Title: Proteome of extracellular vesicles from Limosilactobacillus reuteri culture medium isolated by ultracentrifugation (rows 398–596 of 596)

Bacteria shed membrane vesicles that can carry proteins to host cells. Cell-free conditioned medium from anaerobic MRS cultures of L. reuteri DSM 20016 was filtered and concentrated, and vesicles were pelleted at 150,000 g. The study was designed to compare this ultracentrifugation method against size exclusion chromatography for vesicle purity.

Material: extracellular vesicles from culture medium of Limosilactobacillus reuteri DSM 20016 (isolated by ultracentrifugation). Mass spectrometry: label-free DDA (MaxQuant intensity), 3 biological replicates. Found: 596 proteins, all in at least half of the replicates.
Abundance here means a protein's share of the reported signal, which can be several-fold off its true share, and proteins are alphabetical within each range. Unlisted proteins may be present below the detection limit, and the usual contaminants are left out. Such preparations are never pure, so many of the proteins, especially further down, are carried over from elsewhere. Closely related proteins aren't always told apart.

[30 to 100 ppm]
gene,accession,name
guaC,A5VHL9,GMP reductase
Lreu_0491,A5VIT5,Glyoxalase/bleomycin resistance protein/dioxygenase
Lreu_0776,A5VJL6,Ribosome biogenesis GTPase A
Lreu_0902,A5VJZ1,Band 7 protein
Lreu_1677,A5VM42,lipoate--protein ligase
Lreu_1717,A5VM82,"Precorrin-6Y C5,15-methyltransferase (Decarboxylating), CbiT subunit"
Lreu_1862,A5VMM6,Uncharacterized protein
murE,A5VMU5,UDP-N-acetylmuramyl-tripeptide synthetase

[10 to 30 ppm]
gene,accession,protein
clpP,A5VII4,ATP-dependent Clp protease proteolytic subunit
cobS,A5VM63,Adenosylcobinamide-GDP ribazoletransferase
dapA,A5VJ58,4-hydroxy-tetrahydrodipicolinate synthase
dapH,A5VJ56,"2,3,4,5-tetrahydropyridine-2,6-dicarboxylate N-acetyltransferase"
ffh,A5VKN8,Signal recognition particle protein
ftsH,A5VI64,ATP-dependent zinc metalloprotease FtsH
fumC,A5VLQ2,Fumarate hydratase class II
groES,A5VIE8,Co-chaperonin GroES
hflX,A5VLZ4,GTPase HflX
lepA,A5VJE9,Elongation factor 4
ligA,A5VLG6,DNA ligase
Lreu_0090,A5VHP1,NADPH-dependent FMN reductase
Lreu_0099,A5VHP7,"Amino acid ABC transporter ATP-binding protein, PAAT family"
Lreu_0110,A5VHQ8,DUF1129 domain-containing protein
Lreu_0162,A5VHW0,Short-chain dehydrogenase/reductase SDR
Lreu_0206,A5VI02,3-hydroxy-3-methylglutaryl coenzyme A reductase
Lreu_0208,A5VI04,protein acetyllysine N-acetyltransferase
Lreu_0251,A5VI47,Teichoic acid D-alanyltransferase
Lreu_0282,A5VI78,Aspartate racemase
Lreu_0286,A5VI82,RNA binding S1 domain protein
Lreu_0289,A5VI85,beta-galactosidase
Lreu_0348,A5VIE3,Aminotransferase
Lreu_0376,A5VIH1,Thioredoxin reductase
Lreu_0408,A5VIK3,YbbR family protein
Lreu_0429,A5VIM4,EfeO-type cupredoxin-like domain-containing protein
Lreu_0458,A5VIQ2,YibE/F family protein
Lreu_0479,A5VIS3,Sugar transporter
Lreu_0493,A5VIT7,UPF0246 protein Lreu_0493
Lreu_0519,A5VIW3,Peptidase M16 domain protein
Lreu_0542,A5VIY6,dITP/XTP pyrophosphatase
Lreu_0547,A5VIZ1,DUF948 domain-containing protein
Lreu_0552,A5VIZ6,Probable transcriptional regulatory protein Lreu_0552
Lreu_0629,A5VJ70,Uncharacterized protein
Lreu_0633,A5VJ74,Dihydrolipoamide acetyltransferase component of pyruvate dehydrogenase complex
Lreu_0638,A5VJ79,Probable peptidoglycan glycosyltransferase FtsW
Lreu_0680,A5VJC1,1-acyl-sn-glycerol-3-phosphate acyltransferase
Lreu_0690,A5VJD1,Isoprenyl transferase
Lreu_0711,A5VJF2,Uncharacterized protein
Lreu_0761,A5VJK1,LysM domain-containing protein
Lreu_0766,A5VJK6,TPR repeat-containing protein
Lreu_0773,A5VJL3,"Lipolytic protein, G-D-S-L family"
Lreu_0774,A5VJL4,DUF2140 family protein
Lreu_0787,A5VJM7,Core domain-containing protein
Lreu_0799,A5VJN8,Uncharacterized protein
Lreu_0846,A5VJT5,"Lytic transglycosylase, catalytic"
Lreu_0859,A5VJU8,"N-acetylmuramoyl-L-alanine amidase, family 2"
Lreu_0862,A5VJV1,GCN5-related N-acetyltransferase
Lreu_0879,A5VJW8,Riboflavin synthase
Lreu_0883,A5VJX2,Membrane protein-like protein
Lreu_0911,A5VJZ9,DUF1440 domain-containing protein
Lreu_0933,A5VK21,DegV family protein
Lreu_0959,A5VK47,LPXTG-motif cell wall anchor domain
Lreu_0961,A5VK49,DNA/RNA non-specific endonuclease
Lreu_1139,A5VKM2,RecT protein
Lreu_1150,A5VKN3,"Amino acid/polyamine/organocation transporter, APC superfamily"
Lreu_1164,A5VKP7,Asp23/Gls24 family envelope stress response protein
Lreu_1170,A5VKQ3,Protein phosphatase 2C-like protein
Lreu_1199,A5VKT2,Lipoprotein
Lreu_1228,A5VKW1,"Two component transcriptional regulator, winged helix family"
Lreu_1261,A5VKZ4,ABC transporter EcsB
Lreu_1293,A5VL26,Polysaccharide biosynthesis protein
Lreu_1297,A5VL30,DNA-3-methyladenine glycosylase I
Lreu_1301,A5VL34,"D-serine/D-alanine/glycine:proton symporter, AAT family"
Lreu_1315,A5VL48,SufD family Fe-S cluster assembly protein
Lreu_1316,A5VL49,Anaerobic ribonucleoside-triphosphate reductase-activating protein
Lreu_1369,A5VL94,Galactofuranosyltransferase
Lreu_1377,A5VLA2,DUF4422 domain-containing protein
Lreu_1382,A5VLA7,"Amino acid/polyamine/organocation transporter, APC superfamily"
Lreu_1395,A5VLC0,Glutamate--cysteine ligase
Lreu_1439,A5VLG1,Diacylglycerol kinase
Lreu_1445,A5VLG7,ATP-dependent DNA helicase
Lreu_1448,A5VLH0,Mannosyl-glycoprotein endo-beta-N-acetylglucosamidase
Lreu_1453,A5VLH5,Cobalt transport protein
Lreu_1490,A5VLL2,Uncharacterized protein
Lreu_1500,A5VLM1,"Lysine:proton symporter, AAT family"
Lreu_1509,A5VLN0,VIT family protein
Lreu_1510,A5VLN1,UspA domain protein
Lreu_1513,A5VLN4,"Amino acid ABC transporter membrane protein 1, PAAT family"
Lreu_1562,A5VLT1,"Glycosyl transferase, family 2"
Lreu_1580,A5VLU8,Lipoprotein
Lreu_1647,A5VM13,Xaa-Pro dipeptidyl-peptidase
Lreu_1678,A5VM43,Universal stress protein
Lreu_1694,A5VM59,Transcobalamin-like C-terminal domain-containing protein
Lreu_1720,A5VM85,Precorrin-8X methylmutase
Lreu_1775,A5VME0,"Transcriptional regulator, LacI family"
Lreu_1791,A5VMF6,Serine O-acetyltransferase
Lreu_1817,A5VMI2,Peptide ABC transporter substrate-binding protein
Lreu_1841,A5VMK6,Alpha/beta hydrolase
Lreu_1844,A5VMK9,ErfK/YbiS/YcfS/YnhG family protein
Lreu_1858,A5VMM2,Putative hemin transport system permease protein HrtB
Lreu_1875,A5VMN8,NAD(P)-binding domain-containing protein
Lreu_1925,A5VMT3,Hypoxanthine phosphoribosyltransferase
miaA,A5VKT6,tRNA dimethylallyltransferase
mnmA,A5VJ48,tRNA-specific 2-thiouridylase MnmA
mprF,A5VL54,Phosphatidylglycerol lysyltransferase
murC,A5VKY3,UDP-N-acetylmuramate--L-alanine ligase
murG,A5VJ33,UDP-N-acetylglucosamine--N-acetylmuramyl-(pentapeptide) pyrophosphoryl-undecaprenol N-acetylglucosamine transferase
nnrE,A5VML0,NAD(P)H-hydrate epimerase
obg,A5VJ99,GTPase Obg
potA,A5VM12,Spermidine/putrescine import ATP-binding protein PotA
prfC,A5VL77,Peptide chain release factor 3
proC,A5VID9,Pyrroline-5-carboxylate reductase
pyrR,A5VHM2,Bifunctional protein PyrR
rplI,A5VHG3,Large ribosomal subunit protein bL9
rplL,A5VIB0,Large ribosomal subunit protein bL12
rpmB,A5VKP8,Large ribosomal subunit protein bL28
rsgA,A5VKQ1,Small ribosomal subunit biogenesis GTPase RsgA
rsmG,A5VHQ2,Ribosomal RNA small subunit methyltransferase G
trpS,A5VI00,Tryptophan--tRNA ligase
upp,A5VIQ0,Uracil phosphoribosyltransferase
xpt,A5VLG9,Xanthine phosphoribosyltransferase

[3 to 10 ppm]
symbol,protein id,protein
coaD,A5VJ82,Phosphopantetheine adenylyltransferase
cshB,A5VIX6,DEAD-box ATP-dependent RNA helicase CshB
era,A5VJH8,GTPase Era
glmU,A5VI16,Bifunctional protein GlmU
Lreu_0013,A5VHG5,Major facilitator superfamily MFS_1
Lreu_0035,A5VHI7,"Efflux transporter, RND family, MFP subunit"
Lreu_0053,A5VHK5,Major facilitator superfamily MFS_1
Lreu_0055,A5VHK7,Beta-phosphoglucomutase
Lreu_0103,A5VHQ1,3-hydroxyacyl-CoA dehydrogenase
Lreu_0164,A5VHW2,Dihydrodipicolinate reductase
Lreu_0182,A5VHX8,3-beta hydroxysteroid dehydrogenase/isomerase
Lreu_0198,A5VHZ4,"Amino acid/polyamine/organocation transporter, APC superfamily"
Lreu_0264,A5VI60,Septum formation initiator
Lreu_0270,A5VI66,tRNA-dihydrouridine synthase
Lreu_0326,A5VIC2,DNA-directed DNA polymerase
Lreu_0341,A5VID6,"Peptidase M22, glycoprotease"
Lreu_0400,A5VIJ5,GCN5-related N-acetyltransferase
Lreu_0432,A5VIM7,Uncharacterized protein
Lreu_0454,A5VIP8,Threonylcarbamoyl-AMP synthase
Lreu_0484,A5VIS8,Aldo/keto reductase
Lreu_0506,A5VIV0,Cytochrome bd quinol oxidase subunit 2 apoprotein
Lreu_0518,A5VIW2,Peptidase M16 domain protein
Lreu_0650,A5VJ91,Uncharacterized protein
Lreu_0752,A5VJJ2,DNA-binding protein
Lreu_0868,A5VJV7,DUF805 domain-containing protein
Lreu_0892,A5VJY1,Iron-regulated ABC transporter permease protein SufD
Lreu_0914,A5VK02,diphosphomevalonate decarboxylase
Lreu_0958,A5VK46,1-deoxy-D-xylulose-5-phosphate synthase
Lreu_0960,A5VK48,"Amino acid/polyamine/organocation transporter, APC superfamily"
Lreu_0962,A5VK50,Uncharacterized protein
Lreu_0988,A5VK75,3-oxoacyl-[acyl-carrier-protein] reductase
Lreu_1097,A5VKI0,Uncharacterized protein
Lreu_1110,A5VKJ3,DUF806 family protein
Lreu_1116,A5VKJ9,"Phage portal protein, HK97 family"
Lreu_1186,A5VKR9,Asp23/Gls24 family envelope stress response protein
Lreu_1209,A5VKU2,5-formyltetrahydrofolate cyclo-ligase
Lreu_1212,A5VKU5,Membrane protein-like protein
Lreu_1221,A5VKV4,tRNA/rRNA methyltransferase (SpoU)
Lreu_1255,A5VKY8,Aldo/keto reductase
Lreu_1322,A5VL55,"Glycosyl transferase, group 1"
Lreu_1329,A5VL62,MucBP domain-containing protein
Lreu_1353,A5VL79,Membrane protein 6-pyruvoyl-tetrahydropterin synthase-related domain-containing protein
Lreu_1411,A5VLD6,FAD-dependent pyridine nucleotide-disulfide oxidoreductase
Lreu_1507,A5VLM8,Cation diffusion facilitator family transporter
Lreu_1521,A5VLP2,Pseudouridine synthase
Lreu_1523,A5VLP4,DJ-1 family protein
Lreu_1525,A5VLP6,Major facilitator superfamily MFS_1
Lreu_1549,A5VLS0,Esterase/lipase-like protein
Lreu_1606,A5VLX2,Major facilitator superfamily MFS_1
Lreu_1614,A5VLY0,Major facilitator superfamily MFS_1
Lreu_1639,A5VM05,Bis(5-nucleosyl)-tetraphosphatase [asymmetrical]
Lreu_1651,A5VM17,"Amino acid/polyamine/organocation transporter, APC superfamily"
Lreu_1713,A5VM78,Precorrin-6A reductase
Lreu_1718,A5VM83,"Precorrin-6Y C5,15-methyltransferase (Decarboxylating)"
Lreu_1727,A5VM92,Flavodoxin/nitric oxide synthase
Lreu_1744,A5VMA9,"Diol/glycerol dehydratase reactivating factor, large subunit"
Lreu_1750,A5VMB5,"Transcriptional regulator, AraC family"
Lreu_1751,A5VMB6,Ethanolamine utilization protein EutJ family protein
Lreu_1819,A5VMI4,ABC transporter related
map,A5VLB0,Methionine aminopeptidase
mnmE,A5VMU8,tRNA modification GTPase MnmE
nadE,A5VI81,NH(3)-dependent NAD(+) synthetase
nusB,A5VKR8,Transcription antitermination protein NusB
pduL,A5VMA5,Phosphate propanoyltransferase
ribH,A5VJX0,"6,7-dimethyl-8-ribityllumazine synthase"
rnc,A5VKP2,Ribonuclease 3
topA,A5VJL9,DNA topoisomerase 1
tpiA,A5VHW7,Triosephosphate isomerase
trmB,A5VKZ3,tRNA (guanine-N(7)-)-methyltransferase
truA,A5VLH4,tRNA pseudouridine synthase A
truB,A5VJE2,tRNA pseudouridine synthase B
udk,A5VKU8,Uridine kinase

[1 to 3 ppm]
gene,accession,description
Lreu_0105,A5VHQ3,Effector of nucleoid occlusion Noc
Lreu_0106,A5VHQ4,Sporulation initiation inhibitor protein Soj
Lreu_0721,A5VJG1,GTP diphosphokinase
Lreu_0823,A5VJR2,Uncharacterized protein
Lreu_1180,A5VKR3,Hemolysin A
Lreu_1712,A5VM77,Uroporphyrinogen-III C-methyltransferase
rnpA,A5VMV1,Ribonuclease P protein component
ruvA,A5VIX1,Holliday junction branch migration complex subunit RuvA